RRBP1 – Ribosome-binding protein 1 in Homo sapiens (entries 1 to 288 of 1442)

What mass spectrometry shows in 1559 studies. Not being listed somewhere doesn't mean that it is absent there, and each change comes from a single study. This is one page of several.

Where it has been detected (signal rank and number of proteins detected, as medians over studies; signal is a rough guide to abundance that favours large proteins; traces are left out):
* cultured breast cell line  #8 of 6900 (1 study)
* metastatic pancreatic ductal adenocarcinoma tumor  #9 of 7000 (1 study)
* NCI-H929 cells  #12 of 8500 (1 study)
* TIG-3 cells  #11 of 6700 (1 study)
* luminal progenitor cells  #12 of 5800 (1 study)
* MCF7 and T47D cells  #14 of 7400 (1 study)
* 1BR3-hTERT cells  #14 of 7400 (1 study)
* Huh7 cells (Homo sapiens with Severe acute respiratory syndrome coronavirus 2)  #14 of 5900 (2 studies, 13 to 16)
* tumor  #15 of 6200 (1 study)
* Huh7 cells (Homo sapiens with MERS coronavirus)  #19 of 6900 (1 study)
* testis  #19 of 5700 (1 study)
* N/TERT-1 keratinocytes  #21 of 6900 (1 study)
* fibroblasts (Homo sapiens with Human betaherpesvirus 5)  #21 of 6900 (1 study)
* MRC-5 cells (Homo sapiens with Simian adenovirus Y25 with Severe acute respiratory syndrome coronavirus 2)  #21 of 5900 (1 study)
* pericytes (Homo sapiens with Severe acute respiratory syndrome coronavirus 2)  #24 of 6500 (1 study)
* pericytes (Homo sapiens with Human immunodeficiency virus 1 with Severe acute respiratory syndrome coronavirus 2)  #28 of 6500 (1 study)
* osteoblasts  #30 of 7100 (1 study)
* HLE-B3 cells  #25 of 4600 (1 study)
* valve interstitial cells  #33 of 7600 (1 study)
* fibroblasts (Homo sapiens with Murine respirovirus)  #33 of 7300 (1 study)
* astrocytes (Homo sapiens with Human immunodeficiency virus 1 with Severe acute respiratory syndrome coronavirus 2)  #29 of 5600 (1 study)
* ovarian clear cell carcinoma cells  #31 of 6100 (1 study)
* SNU-C5 cells (Homo sapiens with Escherichia coli)  #38 of 9100 (1 study)
* SNU-C5 cells  #36 of 8000 (1 study)
* embryoid bodies  #35 of 7200 (1 study)
* astrocytes (Homo sapiens with Severe acute respiratory syndrome coronavirus 2)  #31 of 5600 (1 study)
* SNU-423 cells  #34 of 6600 (1 study)
* Hep3B2.1-7 cells  #34 of 6600 (1 study)
* Huh7 cells (Homo sapiens with SARS coronavirus)  #35 of 6500 (1 study)
* urothelial tumoroids  #27 of 3800 (1 study)
* KM12L4a cells  #33 of 5600 (1 study)
* HFFF2 cells  #36 of 6700 (1 study)
* liver microtissues  #16 of 1300 (1 study)
* exocrine pancreas parenchyma  #22 of 2500 (1 study)
* LM2 cells  #39 of 7400 (1 study)
* HFFF-TERT fibroblasts  #38 of 6900 (2 studies, 38 to 39)
* pancreatic neuroendocrine neoplasm  #39 of 7000 (1 study)
* kidney tubular epithelial cells  #45 of 9200 (1 study)
* urothelial tumor cells  #29 of 3700 (1 study)
* bone marrow plasma cells  #34 of 4900 (2 studies, 8 to 59)
* WI-38 cells  #24 of 2500 (1 study)
* HK-2 cells (Homo sapiens with Severe acute respiratory syndrome coronavirus 2)  #32 of 4300 (1 study)
* Caco-2 cells (Homo sapiens with Severe acute respiratory syndrome coronavirus 2)  #36 of 5100 (4 studies, 28 to 140)
* HFFF-TERT fibroblasts (Homo sapiens with Vaccinia virus)  #44 of 6900 (2 studies, 37 to 50)
* GP2d cells  #42 of 6200 (1 study)
* pleura  #40 of 5500 (1 study)
* pericytes  #44 of 6500 (1 study)
* pancreas  #28 of 2600 (7 studies, 5 to 240)
* midbrain organoids  #46 of 6300 (1 study)
* A-498 cells  #51 of 7400 (1 study)
* synovial membrane  #51 of 7000 (1 study)
* cartilage chondrocytes  #34 of 3100 (1 study)
* AC16 cells (Homo sapiens with Severe acute respiratory syndrome coronavirus 2)  #44 of 4400 (1 study)
* HCA2 fibroblasts  #30 of 2000 (1 study)
* renal proximal tubular epithelial cells  #61 of 7500 (1 study)
* HBLAK cells  #35 of 2400 (1 study)
* mesangial cells  #59 of 6800 (1 study)
* renal proximal tubular epithelial cells (Homo sapiens with BK polyomavirus)  #62 of 7500 (1 study)
* bladder cancer cell lines  #50 of 4900 (1 study)
* SGBS preadipocytes  #37 of 2600 (1 study)
* RERF-LC-KJ cells  #42 of 3300 (1 study)
* GSC456 glioblastoma stem cells  #62 of 7000 (1 study)
* pancreatic tumor  #70 of 8200 (2 studies, 59 to 81)
* HFFF-TERT fibroblasts (Homo sapiens with Human betaherpesvirus 5)  #65 of 7000 (2 studies, 55 to 75)
* LNCaP AI cells  #64 of 6700 (1 study)
* ovarian carcinoma  #52 of 4400 (1 study)
* MDA-MB-231-LM2 cells  #59 of 5600 (1 study)
* iPSC-derived cardioids  #54 of 4600 (1 study)
* ABC-1 cells  #47 of 3300 (1 study)
* bone marrow stromal stem cells  #52 of 3700 (1 study)
* MDA-MB-435 cells  #39 of 2000 (1 study)
* bone marrow mesenchymal stem cells  #55 of 4000 (3 studies, 23 to 410)
* HepAD38 cells  #60 of 4400 (1 study)
* NALM-6 cells  #84 of 8100 (1 study)
* A549 cells (Homo sapiens with Simian adenovirus Y25 with Severe acute respiratory syndrome coronavirus 2)  #75 of 6400 (1 study)
* proximal tubular epithelial cells  #75 of 6400 (1 study)
* SK-MEL-28 cells  #79 of 7000 (2 studies, 58 to 100)
* Hs 578T cells  #74 of 5600 (2 studies, 33 to 110)
* retinal pigment epithelium  #83 of 7100 (1 study)
* iPSC-derived retinal pigment epithelium  #88 of 7600 (1 study)
* gastric cancer cell lines  #88 of 7500 (1 study)
* SK-N-SH cells (Homo sapiens with Severe acute respiratory syndrome coronavirus 2)  #70 of 4600 (1 study)
* myoblasts (Homo sapiens with Zika virus)  #59 of 3300 (1 study)
* NUGC-4 cells  #51 of 2300 (1 study)
* KBM-7 cells  #92 of 7500 (1 study)
* mesenchymal stem cells  #74 of 4800 (4 studies, 5 to 390)
* hepatic stellate cells  #87 of 6400 (1 study)
* A549-hACE2 cells  #91 of 6700 (1 study)
* MEL202 R625G-DEG cells  #99 of 7900 (1 study)
* 1411H cells  #51 of 2100 (1 study)
* exocrine pancreas  #86 of 5800 (2 studies, 37 to 140)
* bone marrow-derived mesenchymal stromal cells  #29 of 650 (1 study)
* NCI-H1568 cells  #96 of 7200 (1 study)
* HFFF2 cells (Homo sapiens with Human betaherpesvirus 5)  #94 of 6800 (1 study)
* OCI-Ly1 cells  #100 of 7900 (1 study)
* HaCaT cells (Homo sapiens with Human alphaherpesvirus 1)  #88 of 5800 (1 study)
* pancreatic stroma  #52 of 2000 (1 study)
* synovial fibroblasts  #76 of 4100 (2 studies, 30 to 120)
* CHME3 cells  #73 of 3800 (1 study)
* Tig120 fibroblasts  #70 of 3500 (1 study)
* Huh7 cells  #97 of 6500 (14 studies, middle half 34 to 400)
* iPSC-derived astrocytes (Homo sapiens with JC polyomavirus)  #100 of 7600 (1 study)
* HFE145 cells  #59 of 2400 (1 study)
* choroid plexus organoids  #96 of 6300 (1 study)
* WM239A cells  #100 of 7200 (1 study)
* meibomian gland carcinoma cells  #75 of 3800 (1 study)
* MRC-5 cells  #74 of 3500 (3 studies, 21 to 130)
* MD55A3 cells  #110 of 7700 (1 study)
* 451Lu cells  #83 of 4000 (1 study)
* A549-hACE2 cells (Homo sapiens with Severe acute respiratory syndrome coronavirus 2)  #110 of 6700 (1 study)
* liver spheroids  #82 of 3700 (2 studies, 28 to 140)
* UPMD2 cells  #77 of 3200 (1 study)
* SW1710 cells  #70 of 2500 (1 study)
* MCF7-TR cells  #50 of 1300 (1 study)
* Panc 10.05 cells  #100 of 5500 (1 study)
* mammary epithelial and breast cancer cell lines  #96 of 4300 (1 study)
* lentoid bodies  #140 of 8700 (1 study)
* oral squamous cell carcinoma tissue  #61 of 1700 (1 study)
* UPMM2 cells  #82 of 3000 (1 study)
* dental pulp stem cells  #99 of 4400 (1 study)
* fibroblasts (Homo sapiens with human cytomegalovirus)  #120 of 6600 (1 study)
* RPMI-8226 cells  #100 of 4900 (3 studies, 48 to 960)
* coronary artery smooth muscle cells  #90 of 3600 (2 studies, 84 to 97)
* osteosarcoma cells  #130 of 7100 (1 study)
* C-28/I2 cells  #94 of 3800 (1 study)
* podocytes  #79 of 2700 (2 studies, 75 to 83)
* naive pluripotent stem cells  #100 of 4300 (1 study)
* HSMM-C3 cells  #99 of 4100 (1 study)
* liver sinusoidal endothelial cells  #130 of 6800 (1 study)
* iPSC-derived neural cells  #140 of 8300 (1 study)
* HFF-1 cells (Homo sapiens with Human betaherpesvirus 5)  #110 of 5100 (1 study)
* TT cells  #140 of 8100 (1 study)
* UPMM3 cells  #89 of 3200 (1 study)
* metastatic tumor  #72 of 2100 (1 study)
* chorionic villi  #54 of 1100 (2 studies, 43 to 64)
* skin-derived mast cells  #100 of 4100 (1 study)
* JJN-3 cells  #150 of 8400 (1 study)
* iPSC-derived midbrain progenitor cells  #130 of 6700 (1 study)
* placental villi  #92 of 3200 (1 study)
* nasal mucosa  #80 of 2400 (2 studies, 45 to 120)
* cortex-derived Silk-Ovarioids  #40 of 580 (1 study)
* honeycomb cyst airway  #99 of 3500 (1 study)
* cancer-associated fibroblasts  #140 of 6700 (2 studies, 10 to 260)
* NCM460 cells  #62 of 1300 (1 study)
* HFFF-TERT fibroblasts (Homo sapiens with human cytomegalovirus)  #130 of 5800 (1 study)
* KYSE-270 cells  #160 of 8300 (1 study)
* stem cell-derived cerebral organoids  #130 of 5600 (1 study)
* placental villi (Homo sapiens with Zika virus)  #99 of 3200 (1 study)
* GAMG cells  #150 of 7000 (2 studies, 150 to 160)
* BJ-5ta cells  #150 of 6400 (1 study)
* SiHa cells (Homo sapiens with Human papillomavirus type 16)  #120 of 3900 (1 study)
* myospheres  #92 of 2500 (1 study)
* BT-549 cells  #140 of 5900 (4 studies, 32 to 340)
* urothelial cells  #160 of 7500 (1 study)
* placenta barrier model  #160 of 7000 (1 study)
* distal colon  #75 of 1600 (1 study)
* urothelial cells (Homo sapiens with BK polyomavirus)  #170 of 7500 (1 study)
* pancreatic islets  #130 of 4700 (3 studies, 2 to 470)
* LS1034 cells  #170 of 7900 (1 study)
* lung tumor  #130 of 4700 (5 studies, 110 to 480)
* nasal epithelium ALI culture (Homo sapiens with Severe acute respiratory syndrome coronavirus 2)  #130 of 4300 (1 study)
* BeWo b30 cells  #120 of 4000 (1 study)
* low-grade serous ovarian carcinoma cell lines  #140 of 5500 (1 study)
* hTERT RPE-1 cells  #170 of 7100 (3 studies, 12 to 680)
* bone marrow stromal cells  #100 of 2800 (2 studies, 85 to 120)
* medulla-derived Silk-Ovarioids  #48 of 580 (1 study)
* SW1990 cells  #170 of 7000 (1 study)
* K029A cells  #160 of 6600 (1 study)
* DKFZ-BT66 cells  #150 of 5700 (1 study)
* dermal fibroblasts  #150 of 5300 (10 studies, middle half 100 to 420)
* SK-OV-3 cells  #130 of 3900 (5 studies, 58 to 350)
* breast cell lines  #100 of 2300 (1 study)
* internal thoracic artery endothelial cells  #120 of 3000 (1 study)
* uterine fluid  #110 of 2400 (1 study)
* Caco-2 cells  #150 of 4900 (6 studies, 39 to 660)
* hepatocytes  #130 of 3500 (7 studies, 33 to 450)
* DKFZ-BT40 cells  #160 of 5600 (1 study)
* embryonic stem cells  #180 of 7100 (6 studies, 25 to 1700)
* epithelium overlying fibroblastic foci  #110 of 2500 (1 study)
* enteroids  #180 of 6300 (1 study)
* bone marrow mesenchymal stromal cells  #150 of 4800 (2 studies, 100 to 210)
* ascending colon  #110 of 2300 (1 study)
* ovarian tumor  #190 of 7300 (3 studies, 120 to 900)
* Ewing sarcoma cells  #190 of 7300 (1 study)
* MKN45 cells  #110 of 2400 (1 study)
* colon  #140 of 3500 (10 studies, middle half 68 to 360)
* HCCLM3 cells  #180 of 5800 (1 study)
* nasal epithelium ALI culture  #150 of 4300 (1 study)
* KMS-34 cells  #160 of 4700 (1 study)
* proximal colon  #92 of 1600 (1 study)
* cancer cell lines  #200 of 6900 (2 studies, 140 to 260)
* 3D bone model  #140 of 3300 (1 study)
* A549 cells (Homo sapiens with Human adenovirus C serotype 5)  #180 of 5600 (1 study)
* OKF6/TERT1 cells  #150 of 4100 (1 study)
* dermal lymphatic endothelial cells  #160 of 4600 (1 study)
* VM-Cub-1 cells  #120 of 2400 (1 study)
* skin fibroblasts  #150 of 4100 (9 studies, middle half 56 to 290)
* pancreatic ductal adenocarcinoma cells  #91 of 1400 (1 study)
* HBEC3-KT cells  #160 of 4600 (1 study)
* 1321N1 cells  #250 of 11000 (1 study)
* bronchial epithelial cells (Homo sapiens with Severe acute respiratory syndrome coronavirus 2)  #180 of 5400 (1 study)
* bronchial epithelial cells (Homo sapiens with Severe acute respiratory syndrome-related coronavirus)  #180 of 5400 (1 study)
* fibroblasts  #190 of 5700 (6 studies, 22 to 450)
* SUM159PT cells  #180 of 5600 (6 studies, 25 to 1600)
* hTERT-BJ-5ta fibroblasts  #120 of 2300 (1 study)
* testicular peritubular cells  #130 of 2600 (2 studies, 61 to 190)
* SKOV3-IP1 cells  #200 of 6300 (1 study)
* T-ALL cells  #220 of 7500 (1 study)
* OMM2.3 cells  #140 of 3300 (1 study)
* HepG2 cells  #190 of 5700 (22 studies, middle half 98 to 270)
* MDA-MB-468 cells  #190 of 5600 (5 studies, 58 to 720)
* KM12 cells  #190 of 5500 (2 studies, 14 to 360)
* SCC61 cells  #150 of 3300 (1 study)
* colon mucosa  #160 of 3700 (4 studies, 77 to 460)
* 293T cells (Homo sapiens with Severe acute respiratory syndrome coronavirus 2)  #230 of 7600 (1 study)
* small airway  #140 of 2600 (1 study)
* ileum  #160 of 3500 (1 study)
* trophectoderm stem cells  #150 of 3000 (1 study)
* SU.86.86 cells  #240 of 7900 (1 study)
* CuFi-5 cells  #170 of 3700 (1 study)
* breast milk  #61 of 460 (1 study)
* C3A cells  #170 of 3400 (1 study)
* HPAF-II cells  #180 of 3800 (2 studies, 170 to 180)
* olfactory neuroepithelial cells  #160 of 2900 (1 study)
* lymphoblastoid cells  #170 of 3600 (2 studies, 110 to 240)
* SK-BR-3 cells  #220 of 5600 (3 studies, 30 to 490)
* kidney cortex  #160 of 3100 (3 studies, 160 to 1400)
* TEX cells  #240 of 6800 (1 study)
* induced hepatocytes  #220 of 5900 (1 study)
* foreskin fibroblasts  #160 of 3000 (3 studies, 9 to 390)
* BJ fibroblasts  #150 of 2500 (1 study)
* H226 cells  #170 of 3100 (1 study)
* HMC3 cells  #270 of 8100 (2 studies, 260 to 270)
* ERα-CALUX cells  #200 of 4700 (1 study)
* Calu-3 cells (Homo sapiens with Severe acute respiratory syndrome coronavirus 2)  #260 of 7400 (4 studies, 220 to 1200)
* skeletal muscle myotubes  #180 of 3400 (2 studies, 49 to 300)
* intestine  #150 of 2400 (2 studies, 140 to 160)
* cholangiocytes  #260 of 7500 (1 study)
* A549 cells (Homo sapiens with Influenza A virus)  #260 of 7100 (4 studies, 67 to 680)
* bronchial epithelial cells  #190 of 3700 (3 studies, 77 to 190)
* HFF-1 cells (Homo sapiens with Monkeypox virus)  #170 of 3000 (1 study)
* SW480 and SW620 cells  #190 of 3700 (1 study)
* tumor pericytes  #240 of 5600 (1 study)
* 92-1 cells  #180 of 2900 (1 study)
* intestinal epithelial cell monolayers  #240 of 5500 (1 study)
* articular chondrocytes  #200 of 4000 (2 studies, 140 to 270)
* Ewing sarcoma xenograft tumors (Homo sapiens with Mus musculus)  #240 of 5600 (1 study)
* MM.1S cells  #250 of 5600 (8 studies, middle half 170 to 410)
* UT-7 cells  #250 of 5900 (1 study)
* LS180 cells  #340 of 11000 (1 study)
* H4 cells  #240 of 5100 (1 study)
* iPSC-derived neuronal cells  #300 of 7600 (1 study)
* prostate cancer cells  #230 of 4500 (4 studies, 100 to 1500)
* RMG-1 cells  #170 of 2500 (1 study)
* WPMY-1 cells  #190 of 3100 (1 study)
* brain microvascular endothelial cells  #240 of 4900 (5 studies, 210 to 320)
* mitral valve  #150 of 1900 (2 studies, 110 to 190)
* chorionic villus  #90 of 680 (1 study)
* glioblastoma stem cells  #190 of 2900 (2 studies, 110 to 280)
* A673 cells  #280 of 5900 (2 studies, 220 to 330)
* differentiated neural progenitor cells  #280 of 5900 (1 study)
* pancreatic duct-like organoids  #260 of 5200 (2 studies, 77 to 450)
* giant cell tumor of bone cells  #310 of 7000 (1 study)
* QH cells  #220 of 3500 (1 study)
* aortic smooth muscle cells  #270 of 5300 (1 study)
* ileal surface epithelium  #120 of 1100 (1 study)
* EBC-1 cells  #260 of 5000 (2 studies, 130 to 400)
* brown adipocytes  #200 of 3100 (1 study)
* HEK293T cells (Homo sapiens with Human immunodeficiency virus 2)  #110 of 820 (1 study)
* BxPC-3 cells  #220 of 3300 (3 studies, 220 to 390)
* RH36 cells  #250 of 4300 (1 study)
* fibroblastic foci  #170 of 2000 (2 studies, 130 to 220)
* pancreatic cancer cell lines  #230 of 3500 (1 study)
* decidua  #170 of 1900 (1 study)
* endothelial cells  #200 of 2700 (2 studies, 62 to 340)
* PSN1 cells  #380 of 8900 (1 study)
* A549 cells  #310 of 6200 (33 studies, middle half 120 to 580)
* HPNE cells  #280 of 4900 (1 study)
* spleen  #230 of 3200 (1 study)
* MDA-MB-231 cells  #260 of 4100 (40 studies, middle half 94 to 510)
* iris  #220 of 2800 (1 study)
* breast tumor  #250 of 3700 (8 studies, middle half 180 to 340)
* transplanted colon organoids  #280 of 4700 (1 study)
* KG-1a cells  #320 of 6000 (1 study)
* hepatocyte spheroids  #240 of 3200 (3 studies, 200 to 590)
* RC-K8 cells  #370 of 7800 (1 study)
* liver  #290 of 4700 (21 studies, middle half 140 to 380)
* cervical squamous cell carcinoma cells  #340 of 6300 (1 study)